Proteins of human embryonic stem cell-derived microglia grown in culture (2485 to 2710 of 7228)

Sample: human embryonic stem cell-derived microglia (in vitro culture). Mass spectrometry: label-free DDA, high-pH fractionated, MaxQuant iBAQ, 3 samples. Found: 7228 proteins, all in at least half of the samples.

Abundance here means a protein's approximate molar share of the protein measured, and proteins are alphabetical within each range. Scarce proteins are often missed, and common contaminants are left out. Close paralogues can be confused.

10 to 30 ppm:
gene	protein_name
ABCB8	Mitochondrial potassium channel ATP-binding subunit
ABCF3	ATP-binding cassette sub-family F member 3
ABHD11	sn-1-specific diacylglycerol lipase ABHD11
ACAP2	Arf-GAP with coiled-coil, ANK repeat and PH domain-containing protein 2
ACIN1	Apoptotic chromatin condensation inducer in the nucleus
ACSS2	Acetyl-coenzyme A synthetase, cytoplasmic
ADAR	Double-stranded RNA-specific adenosine deaminase
AGPAT3	1-acyl-sn-glycerol-3-phosphate acyltransferase gamma
ALAD	Delta-aminolevulinic acid dehydratase
ALDH3A2	Aldehyde dehydrogenase family 3 member A2
ALG1	Chitobiosyldiphosphodolichol beta-mannosyltransferase
ANKRD44	Serine/threonine-protein phosphatase 6 regulatory ankyrin repeat subunit B
AP1G2	AP-1 complex subunit gamma-like 2
APPL2	DCC-interacting protein 13-beta
ARRDC1	Arrestin domain-containing protein 1
ASL	Argininosuccinate lyase
ATG5	Autophagy protein 5
AUP1	Lipid droplet-regulating VLDL assembly factor AUP1
BAG1	BAG family molecular chaperone regulator 1
BAIAP2	BAR/IMD domain-containing adapter protein 2
BCKDK	Branched-chain alpha-ketoacid dehydrogenase kinase
BDH2	Dehydrogenase/reductase SDR family member 6
BLOC1S6	Biogenesis of lysosome-related organelles complex 1 subunit 6
BMP2K	BMP-2-inducible protein kinase
BORCS6	BLOC-1-related complex subunit 6
C15orf40	UPF0235 protein C15orf40
C8orf82	UPF0598 protein C8orf82
CASP6	Caspase-6
CCS	Copper chaperone for superoxide dismutase
CD99	CD99 antigen
CDC5L	Cell division cycle 5-like protein
CEP170	Centrosomal protein of 170 kDa
CEPT1	Choline/ethanolaminephosphotransferase 1
CKAP5	Cytoskeleton-associated protein 5
CLN6	Ceroid-lipofuscinosis neuronal protein 6
CLPX	ATP-dependent clpX-like chaperone, mitochondrial
CMC1	COX assembly mitochondrial protein homolog
COMMD1	COMM domain-containing protein 1
COPG2	Coatomer subunit gamma-2
COPS3	COP9 signalosome complex subunit 3
COPS7A	COP9 signalosome complex subunit 7a
CPE	Carboxypeptidase E
CPT1A	Carnitine O-palmitoyltransferase 1, liver isoform
CSNK1A1/CSNK1A1L	Casein kinase I isoform alpha
CSTF1	Cleavage stimulation factor subunit 1
CTNNA1	Catenin alpha-1
CTPS1	CTP synthase 1
CXCL1	Growth-regulated alpha protein
CYP20A1	Cytochrome P450 20A1
CYSTM1	Cysteine-rich and transmembrane domain-containing protein 1
CYTH1	Cytohesin-1
DNAJB6	DnaJ homolog subfamily B member 6
DNAJC10	DnaJ homolog subfamily C member 10
DNAJC9	DnaJ homolog subfamily C member 9
DOK1	Docking protein 1
DOP1B	Protein DOP1B
DR1	Protein Dr1
DUSP23	Dual specificity protein phosphatase 23
DYSF	Dysferlin
EEFSEC	Selenocysteine-specific elongation factor
EIF4E2	Eukaryotic translation initiation factor 4E type 2
EMG1	Ribosomal RNA small subunit methyltransferase NEP1
EXOC1	Exocyst complex component 1
EXOC3	Exocyst complex component 3
EXOC4	Exocyst complex component 4
EXOC5	Exocyst complex component 5
EXOC7	Exocyst complex component 7
EXOSC3	Exosome complex component RRP40
EXOSC4	Exosome complex component RRP41
FDX1	Adrenodoxin, mitochondrial
FERMT2	Fermitin family homolog 2
FGL2	Fibroleukin
FIBP	Acidic fibroblast growth factor intracellular-binding protein
FYB1	FYN-binding protein 1
GAK	Cyclin-G-associated kinase
GDAP2	Ganglioside-induced differentiation-associated protein 2
GDE1	Glycerophosphodiester phosphodiesterase 1
GGA1	ADP-ribosylation factor-binding protein GGA1
GGT1/GGT3P/GGT2P	Glutathione hydrolase 1 proenzyme
GIMAP5	GTPase IMAP family member 5
GNL1	Guanine nucleotide-binding protein-like 1
GOLPH3	Golgi phosphoprotein 3
GOSR1	Golgi SNAP receptor complex member 1
GRK2	Beta-adrenergic receptor kinase 1
GTF2F2	General transcription factor IIF subunit 2
GYS1	Glycogen [starch] synthase, muscle
HERC4	Probable E3 ubiquitin-protein ligase HERC4
HIKESHI	Protein Hikeshi
HLA-B	HLA class I histocompatibility antigen, B alpha chain
HMGN3	High mobility group nucleosome-binding domain-containing protein 3
HS2ST1	Heparan sulfate 2-O-sulfotransferase 1
HSDL1	Inactive hydroxysteroid dehydrogenase-like protein 1
HTT	Huntingtin
KDSR	3-ketodihydrosphingosine reductase
KIAA0930	Uncharacterized protein KIAA0930
KIF2A	Kinesin-like protein KIF2A
L3HYPDH	Trans-3-hydroxy-L-proline dehydratase
LARP4B	La-related protein 4B
LIMK1	LIM domain kinase 1
LNPEP	Leucyl-cystinyl aminopeptidase
LSM1	U6 snRNA-associated Sm-like protein LSm1
LYRM4	LYR motif-containing protein 4
MAP2K4	Dual specificity mitogen-activated protein kinase kinase 4
MAP7D1	MAP7 domain-containing protein 1
MAPKAPK2	MAP kinase-activated protein kinase 2
MGLL	Monoglyceride lipase
MGMT	Methylated-DNA--protein-cysteine methyltransferase
MLYCD	Malonyl-CoA decarboxylase, mitochondrial
MMUT	Methylmalonyl-CoA mutase, mitochondrial
MPV17	Mitochondrial inner membrane protein Mpv17
MRPL24	Large ribosomal subunit protein uL24m
MRPL41	Large ribosomal subunit protein mL41
MRPL48	Large ribosomal subunit protein mL48
MRPS24	Small ribosomal subunit protein uS3m
MRPS26	Small ribosomal subunit protein mS26
MRRF	Ribosome-recycling factor, mitochondrial
MT-CO1	Cytochrome c oxidase subunit 1
MT1X/MT1M/MT1G/…	Metallothionein-1X
MTA2	Metastasis-associated protein MTA2
MYH14	Myosin-14
MYO18A	Unconventional myosin-XVIIIa
NADK	NAD kinase
NAPG	Gamma-soluble NSF attachment protein
NASP	Nuclear autoantigenic sperm protein
NDUFAF4	NADH dehydrogenase [ubiquinone] 1 alpha subcomplex assembly factor 4
NEK9	Serine/threonine-protein kinase Nek9
NPM3	Nucleoplasmin-3
NRDC	Nardilysin
NTMT1	N-terminal Xaa-Pro-Lys N-methyltransferase 1
NUMA1	Nuclear mitotic apparatus protein 1
ODR4	Protein odr-4 homolog
OGFR	Opioid growth factor receptor
OPA3	Optic atrophy 3 protein
OSBPL9	Oxysterol-binding protein-related protein 9
PAK1	Serine/threonine-protein kinase PAK 1
PANK4	4'-phosphopantetheine phosphatase
PAXX	Protein PAXX
PDCL3	Phosducin-like protein 3
PGGT1B	Geranylgeranyl transferase type-1 subunit beta
PIP4P1	Type 1 phosphatidylinositol 4,5-bisphosphate 4-phosphatase
PIP4P2	Type 2 phosphatidylinositol 4,5-bisphosphate 4-phosphatase
PKN1	Serine/threonine-protein kinase N1
PLRG1	Pleiotropic regulator 1
PNN	Pinin
POLR2E	DNA-directed RNA polymerases I, II, and III subunit RPABC1
POLR2H	DNA-directed RNA polymerases I, II, and III subunit RPABC3
PPM1A	Protein phosphatase 1A
PPP1R12A	Protein phosphatase 1 regulatory subunit 12A
PPP2R5D	Serine/threonine-protein phosphatase 2A 56 kDa regulatory subunit delta isoform
PPP2R5E	Serine/threonine-protein phosphatase 2A 56 kDa regulatory subunit epsilon isoform
PQBP1	Polyglutamine-binding protein 1
PRPF6	Pre-mRNA-processing factor 6
PRRC1	Protein PRRC1
PSEN1	Presenilin-1
PSMB9	Proteasome subunit beta type-9
PTCD3	Small ribosomal subunit protein mS39
QNG1	Queuosine 5'-phosphate N-glycosylase/hydrolase
RAB39A	Ras-related protein Rab-39A
RAE1	mRNA export factor RAE1
RASAL3	RAS protein activator like-3
RBM12	RNA-binding protein 12
RBM25	RNA-binding protein 25
RBM3	RNA-binding protein 3
RBX1	E3 ubiquitin-protein ligase RBX1
RDH13	Retinol dehydrogenase 13
RDH14	Retinol dehydrogenase 14
RNASE2	Non-secretory ribonuclease
RWDD4	RWD domain-containing protein 4
SAFB	Scaffold attachment factor B1
SAP18	Histone deacetylase complex subunit SAP18
SEC24D	Protein transport protein Sec24D
SEC63	Translocation protein SEC63 homolog
SEPTIN10	Septin-10
SGPP1	Sphingosine-1-phosphate phosphatase 1
SHFL	Shiftless antiviral inhibitor of ribosomal frameshifting protein
SIGLEC9	Sialic acid-binding Ig-like lectin 9
SIL1	Nucleotide exchange factor SIL1
SLC25A4	ADP/ATP translocase 1
SLC27A1	Long-chain fatty acid transport protein 1
SLC36A1	Proton-coupled amino acid transporter 1
SLC6A6	Sodium- and chloride-dependent taurine transporter
SMAP2	Stromal membrane-associated protein 2
SMIM12	Small integral membrane protein 12
SNRPF	Small nuclear ribonucleoprotein F
SORT1	Sortilin
SPINT1	Kunitz-type protease inhibitor 1
SPTLC1	Serine palmitoyltransferase 1
SSU72	RNA polymerase II subunit A C-terminal domain phosphatase SSU72
STAB1	Stabilin-1
STAM	Signal transducing adapter molecule 1
STAMBP	STAM-binding protein
STK26	Serine/threonine-protein kinase 26
STX6	Syntaxin-6
SUN2	SUN domain-containing protein 2
SUPT16H	FACT complex subunit SPT16
TBC1D15	TBC1 domain family member 15
TCERG1	Transcription elongation regulator 1
TGOLN2	Trans-Golgi network integral membrane protein 2
TIMM23/TIMM23B	Mitochondrial import inner membrane translocase subunit Tim23
TKFC	Triokinase/FMN cyclase
TMEM30A	Cell cycle control protein 50A
TMEM70	Transmembrane protein 70, mitochondrial
TMEM9B	Transmembrane protein 9B
TNFAIP8	Tumor necrosis factor alpha-induced protein 8
TNFAIP8L3	Tumor necrosis factor alpha-induced protein 8-like protein 3
TOMM22	Mitochondrial import receptor subunit TOM22 homolog
TPM2	Tropomyosin beta chain
TRANK1	TPR and ankyrin repeat-containing protein 1
TRAPPC5	Trafficking protein particle complex subunit 5
TRMT10C	tRNA methyltransferase 10 homolog C
TSNAX	Translin-associated protein X
TYW5	tRNA wybutosine-synthesizing protein 5
UBA5	Ubiquitin-like modifier-activating enzyme 5
UBE2B	Ubiquitin-conjugating enzyme E2 B
UBE2D2	Ubiquitin-conjugating enzyme E2 D2
UBE2G1	Ubiquitin-conjugating enzyme E2 G1
UBE2Z	Ubiquitin-conjugating enzyme E2 Z
UFSP2	Ufm1-specific protease 2
USP7	Ubiquitin carboxyl-terminal hydrolase 7
VKORC1L1	Vitamin K epoxide reductase complex subunit 1-like protein 1
VMP1	Vacuole membrane protein 1
VPS41	Vacuolar protein sorting-associated protein 41 homolog
WASHC4	WASH complex subunit 4
WDR11	WD repeat-containing protein 11
XPO7	Exportin-7
XRCC4	DNA repair protein XRCC4